**SCP160, Protein SCP160, Saccharomyces cerevisiae**

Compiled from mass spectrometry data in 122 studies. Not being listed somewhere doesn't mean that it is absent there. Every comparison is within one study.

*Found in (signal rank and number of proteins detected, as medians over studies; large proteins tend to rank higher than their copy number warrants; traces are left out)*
meiotic cells — no. 150 of 2600 (1 study)
cultured cells — no. 180 of 2600 (99 studies, middle half 110 to 320)
colonies — no. 440 of 2500 (1 study)

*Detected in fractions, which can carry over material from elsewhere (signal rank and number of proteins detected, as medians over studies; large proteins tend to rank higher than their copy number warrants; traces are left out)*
cultured cells, crude membranes — no. 2 of 3500 (1 study)
cultured cells, chromatin — no. 50 of 4300 (2 studies, 29 to 70)
cultured cells, 24,000 g pellet — no. 110 of 3400 (1 study)
cultured cells, insoluble fraction — no. 110 of 3000 (2 studies, 65 to 150)
cultured cells, 12,000 g pellet — no. 120 of 3600 (1 study)
cultured cells, polysome fraction F4 — no. 74 of 810 (1 study)
cultured cells, nucleus — no. 150 of 3400 (2 studies, 37 to 260)
cultured cells, heavy polysome fraction F5 — no. 68 of 680 (1 study)
cultured cells, 6,000 g pellet — no. 180 of 4000 (1 study)
cultured cells, 78,000 g pellet — no. 150 of 2800 (1 study)
cultured cells, polysome fraction F3 — no. 86 of 840 (1 study)
cultured cells, size-exclusion fraction 5 (high molecular weight) — no. 74 of 610 (1 study)
cultured cells, vacuoles — no. 130 of 1600 (4 studies, 85 to 180)
cultured cells, polysome fraction F2 (disomes) — no. 110 of 920 (1 study)
cultured cells, size-exclusion fraction 6 (high molecular weight) — no. 96 of 580 (1 study)
cultured cells, mitochondria — no. 260 of 3500 (2 studies, 23 to 490)
cultured cells, 3,000 g pellet — no. 270 of 3900 (1 study)
cultured cells, ribosomes — no. 190 of 1900 (1 study)
cultured cells, 1,000 g pellet — no. 300 of 3900 (1 study)
cultured cells, pellet fraction (high molecular weight complexes) — no. 140 of 830 (1 study)
cultured cells, soluble fraction — no. 290 of 2200 (4 studies, 270 to 320)
cultured cells, monosome fraction F1 — no. 280 of 1000 (1 study)
cultured cells, cytosol — no. 540 of 2600 (1 study)
cultured cells, vacuolar membrane — no. 570 of 2600 (1 study)

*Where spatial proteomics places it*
endoplasmic reticulum — yeast cells

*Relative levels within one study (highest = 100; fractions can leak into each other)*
fractions of cultured cells: crude membranes 100, whole 48, ER membranes, Rtn1 immunoisolation 29, carbonate-washed membranes 11
fractions of cultured cells: 24,000 g pellet 100, 12,000 g pellet 73, 78,000 g pellet 62, 6,000 g pellet 49, down to cytosol 10

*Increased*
Saccharomyces cerevisiae bioethanol strain Ethanol Red grown in anaerobic glucose-limited chemostats | 12 °C vs 30 °C | 2.8-fold (n=3)
Saccharomyces cerevisiae cells | 37 °C for 60 min vs 25 °C, wild type | 2.5-fold (n=3)
sucrose gradient fractions of formaldehyde-crosslinked cytoplasmic extracts from Saccharomyces cerevisiae BY4741 cells | 0.45 mM H2O2 (15 min) vs untreated, monosome fraction | 3.1-fold (n=4)
sucrose gradient fractions of formaldehyde-crosslinked cytoplasmic extracts from Saccharomyces cerevisiae BY4741 cells | 10 mM 3-AT (15 min) vs untreated, monosome fraction | 3.4-fold (n=4)

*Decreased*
soluble fraction of Saccharomyces cerevisiae cultures | 46 °C for 30 min vs 25 °C | 3.6-fold (n=3)
chromatin fraction of alpha-factor G1-arrested Saccharomyces cerevisiae cells | Zeocin vs untreated, in wild-type cells | 1.3-fold (n=3)
Saccharomyces cerevisiae cells | Hsf1 depletion with Msn2/Msn4 deletion vs wild type, at 37 °C for 60 min | 2.1-fold (n=3)
Saccharomyces cerevisiae homogenic eIF4G1-only strain cells grown in SCD medium | H2O2 (0.4 mM, 1 h) vs unstressed, eIF4G1-only strain | 1.9-fold (n=4)
Saccharomyces cerevisiae cells | ethanol vs glucose as carbon source, wild type | 2.2-fold (n=4)

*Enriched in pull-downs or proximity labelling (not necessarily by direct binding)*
TAP-tag purifications from Saccharomyces cerevisiae cells vs total protein extract of Saccharomyces cerevisiae cells | Dhh1-TAP pull-down vs total extract | 2.7-fold (n=3)
anti-FLAG pull-downs from Saccharomyces cerevisiae cells | Taf2-Flag pull-down vs untagged strain | 4.3-fold (n=3)
anti-c-Myc pull-downs from Saccharomyces cerevisiae cells treated with cycloheximide | Stm1 pull-down vs GFP control pull-down | quantified only in Stm1 full-length (n=3)
anti-c-Myc pull-downs from Saccharomyces cerevisiae cells treated with cycloheximide | Stm1 deltaIDR pull-down vs GFP control pull-down | quantified only in Stm1 deltaIDR (n=3)

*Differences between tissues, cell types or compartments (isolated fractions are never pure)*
high-speed sedimentation fractions of cross-linked lysate of Saccharomyces cerevisiae cells expressing Myc-tagged Tpk3 | pellet vs supernatant fraction, unstressed | 1.8-fold higher (n=3)
Saccharomyces cerevisiae cells expressing Elo3 bait grown in SCD complete medium | Elo3-isolated ER membranes vs whole cell lysate | 2.6-fold lower (n=3)
Saccharomyces cerevisiae cells expressing Rtn1 bait grown in SCD complete medium | Rtn1-isolated ER membranes vs whole cell lysate | 2.6-fold lower (n=3)

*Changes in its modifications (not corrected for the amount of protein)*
S1108 phosphorylation (P06105): Saccharomyces cerevisiae wild-type cells grown in synthetic dextrose complete medium | nitrogen starvation vs exponential growth, wild type | 2.7-fold higher (n=6)
S1112 phosphorylation (P06105): Saccharomyces cerevisiae BY4741 cells | starvation vs exponential growth | 5.4-fold lower (n=2)
S1124 phosphorylation (P06105): Saccharomyces cerevisiae cells grown in SD medium | 8 days of starvation vs exponential growth, both untreated | quantified only in day 8 untreated (n=3)
S1124 phosphorylation (P06105): Saccharomyces cerevisiae wild-type cells grown in synthetic dextrose complete medium | nitrogen starvation vs exponential growth, wild type | 1.6-fold higher (n=6)
S54 phosphorylation (P06105): Saccharomyces cerevisiae cells grown in synthetic dextrose complete medium | rapamycin for 1 h vs untreated, in npr1 deletion cells | 2-fold lower (n=3)
S54 phosphorylation (P06105): Saccharomyces cerevisiae wild-type cells grown in synthetic dextrose complete medium | nitrogen starvation vs exponential growth, wild type | 10-fold lower (n=6)
S60 phosphorylation (P06105): Saccharomyces cerevisiae cells grown in synthetic dextrose complete medium | rapamycin for 1 h vs untreated, in npr1 deletion cells | 1.7-fold lower (n=3)
S63 phosphorylation (P06105): Saccharomyces cerevisiae wild-type cells grown in synthetic dextrose complete medium | nitrogen starvation vs exponential growth, wild type | 3.5-fold lower (n=6)
S63 phosphorylation (P06105): Saccharomyces cerevisiae BY4741 cells | starvation vs exponential growth | 17-fold higher (n=2)
S85 phosphorylation (P06105): Saccharomyces cerevisiae cells grown in synthetic dextrose complete medium | rim15 deletion vs wild type, both treated with rapamycin for 1 h | 2.2-fold lower (n=3)
S85 and/or S87 phosphorylation (P06105): Saccharomyces cerevisiae BY4741 cells | starvation vs exponential growth | 9.7-fold higher (n=2)
S875 phosphorylation (P06105): Saccharomyces cerevisiae wild-type cells grown in synthetic dextrose complete medium | nitrogen starvation vs exponential growth, wild type | 1.6-fold lower (n=6)
S908 phosphorylation (P06105): Saccharomyces cerevisiae wild-type cells grown in synthetic dextrose complete medium | nitrogen starvation vs exponential growth, wild type | 1.9-fold higher (n=6)
S91 phosphorylation (P06105): Saccharomyces cerevisiae wild-type cells grown in synthetic dextrose complete medium | nitrogen starvation vs exponential growth, wild type | 1.8-fold lower (n=6)
S94 phosphorylation (P06105): Saccharomyces cerevisiae wild-type cells grown in synthetic dextrose complete medium | nitrogen starvation vs exponential growth, wild type | 1.5-fold higher (n=6)
T50 phosphorylation (P06105): Saccharomyces cerevisiae cells grown in synthetic dextrose complete medium | rapamycin for 1 h vs untreated, in npr1 deletion cells | 1.7-fold higher (n=3)
T50 phosphorylation (P06105): Saccharomyces cerevisiae cells grown in SD medium | PKA inhibitor vs untreated, in exponential growth | 2.1-fold higher (n=3)
T50 phosphorylation (P06105): Saccharomyces cerevisiae cells grown in SD medium | 8 days of starvation vs exponential growth, both untreated | 18-fold higher (n=3)
T50 phosphorylation (P06105): Saccharomyces cerevisiae cells grown in SD medium | heat shock vs exponential growth, both untreated | 5.5-fold higher (n=3)
T50 phosphorylation (P06105): Saccharomyces cerevisiae BY4741 cells | starvation vs exponential growth | 32-fold higher (n=2)